Gsta3, Glutathione S-transferase alpha-3, Rattus norvegicus [P04904]

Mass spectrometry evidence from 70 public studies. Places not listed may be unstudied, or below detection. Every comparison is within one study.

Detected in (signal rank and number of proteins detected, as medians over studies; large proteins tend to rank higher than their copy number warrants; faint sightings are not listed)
- kidney tubules; rank 14 of 5900 (1 study)
- ovary; rank 12 of 2400 (1 study)
- kidney; rank 32 of 4000 (6 studies, 8 to 230)
- liver; rank 30 of 3300 (13 studies, middle half 14 to 88)
- glomerulus; rank 42 of 6200 (1 study)
- testis; rank 30 of 3000 (4 studies, 8 to 92)
- cochlea; rank 35 of 2000 (1 study)
- neurointermediate lobe of pituitary; rank 70 of 7400 (2 studies, 45 to 96)
- lung; rank 73 of 5100 (3 studies, 30 to 120)
- urine; rank 98 of 1900 (1 study)
- trigeminal ganglion; rank 220 of 4800 (1 study)
- retina; rank 66 of 350 (1 study)
- spinal cord; rank 290 of 6200 (3 studies, 140 to 550)
- frontal cortex; rank 260 of 4800 (1 study)
- NR8383 cells; rank 310 of 6000 (1 study)
- spleen; rank 230 of 2600 (1 study)
- cerebellar white matter; rank 370 of 4900 (1 study)
- neocortex; rank 330 of 3300 (1 study)
- nucleus accumbens; rank 450 of 5900 (2 studies, 400 to 490)
- bronchoalveolar lavage fluid; rank 130 of 470 (1 study)
- brain; rank 330 of 2800 (5 studies, 290 to 1000)
- right atrium; rank 590 of 5700 (1 study)
- cardiomyocyte-neuron co-culture; rank 400 of 2500 (1 study)
- left atrium; rank 620 of 5600 (1 study)
- hippocampus; rank 540 of 4000 (7 studies, 280 to 850)
- prostate; rank 530 of 3900 (1 study)
- heart; rank 640 of 4000 (9 studies, middle half 460 to 1400)
- spinal dorsal horn; rank 420 of 1700 (1 study)
- right ventricle; rank 760 of 5300 (1 study)
- lateral septum; rank 680 of 3800 (1 study)
- plantaris muscle; rank 370 of 1100 (1 study)
- visual cortex; rank 560 of 1900 (1 study)
- skeletal muscle; rank 680 of 2600 (2 studies, 600 to 750)
- astrocytes; rank 380 of 780 (1 study)
- bone marrow mesenchymal stromal cells; rank 1200 of 7300 (1 study)
- cortical neurons; rank 1000 of 4700 (1 study)
- left ventricle; rank 1200 of 5400 (1 study)
- cerebellum molecular layer; rank 1200 of 5100 (1 study)
- muscle; rank 670 of 1400 (1 study)
- cardiac fibroblasts; rank 1000 of 2800 (1 study)
- cerebral cortex; rank 1200 of 3900 (1 study)
- RCS cells; rank 1400 of 3400 (1 study)
- thymus; rank 1600 of 3800 (1 study)
- cardiomyocytes; rank 1900 of 4200 (2 studies, 1500 to 2300)
- PC12 cells; rank 2000 of 3700 (2 studies, 1700 to 2200)
- submandibular gland; rank 2900 of 4700 (1 study)

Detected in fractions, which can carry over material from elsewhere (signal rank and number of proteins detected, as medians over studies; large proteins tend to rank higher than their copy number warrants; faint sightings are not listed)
- outer renal cortex, depleted of abundant proteins; rank 9 of 1500 (1 study)
- juxtamedullary renal cortex, depleted of abundant proteins; rank 14 of 1500 (1 study)
- liver, microsomes; rank 460 of 5400 (1 study)
- striatum, membranes; rank 500 of 2400 (1 study)

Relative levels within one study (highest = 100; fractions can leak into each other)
- liver 100, kidney 53, testis 46, lung 16, down to heart 2
- kidney 100, testis 70, lung 30, skeletal muscle 5
- liver 100, kidney 73, testis 48, brain 9
- microvascular fragment spheroids 100, angiotumoroids 66, tumor cell spheroids 9

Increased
- angiotumoroid (tumor cells plus microvascular fragments) vs tumor cell spheroid, in angiotumoroids of primary rat breast tumor cells co-cultured with adipose-derived microvascular fragments in low-attachment culture vs spheroids of primary rat breast tumor cells grown in low-attachment culture: 6.5× (n=4)
- NHE6 knockout vs wild type, in hippocampus of young (1.5-month-old) male rats: 1.3× (n=7)
- NHE6 knockout vs wild type, in hippocampus of 8.5-month-old male rats: 1.8× (n=7)
- morphine (10 mg/kg daily, 10 days) vs saline control, in liver microsomal fraction of adult male Wistar rats: 2.4× (n=3)
- bronchopulmonary dysplasia model with vehicle vs sham, in lungs of neonatal rats: 1.6× (n=6)

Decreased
- angiotumoroid (tumor cells plus microvascular fragments) vs microvascular fragment spheroid, in angiotumoroids of primary rat breast tumor cells co-cultured with adipose-derived microvascular fragments in low-attachment culture vs spheroids of rat adipose-derived microvascular fragments grown in low-attachment culture: 1.5× (n=4)

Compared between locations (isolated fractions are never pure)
- synaptic vesicle fraction vs synaptosome fraction, in Rattus norvegicus brain: 15× lower (n=3)
- brain vs liver, in Rattus norvegicus: 10× lower (n=3)
- C6 glioma cells vs astrocytes, in Rattus norvegicus: quantified only in Astrocytes alone (n=11)
- cardiac fibroblasts vs cardiomyocytes, in Rattus norvegicus: 1.8× higher (n=3)
- kidney vs lung, in Rattus norvegicus: 3.6× higher (n=8, technical repeats)
- tubules vs glomeruli, after ex vivo perifusion, in Rattus norvegicus: 3× higher (n=3)
- left atrium vs left ventricle, in heart tissue of rats: 2.1× higher (n=3)
- liver vs brain, in Rattus norvegicus: 13× higher (n=8, technical repeats)
- lung vs kidney, in Rattus norvegicus: 3.6× lower (n=4)
- skeletal muscle vs liver, both fresh frozen, in Rattus norvegicus: 17× lower (n=4)
- leg muscle vs kidney, in Rattus norvegicus: 20× lower (n=4)
- testis vs liver, both fresh frozen, in Rattus norvegicus: 1.8× lower (n=4)